Title: PS 20:0_22:5

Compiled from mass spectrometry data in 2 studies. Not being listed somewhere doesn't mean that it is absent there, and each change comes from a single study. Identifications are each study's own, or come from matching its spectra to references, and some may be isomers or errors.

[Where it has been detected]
- liver (Mus musculus)  1 study
- bone marrow-derived macrophages (Mus musculus)  1 study

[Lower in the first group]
- bone marrow-derived macrophages from mice; LPS plus IFNγ vs untreated: 1.7-fold (n=4)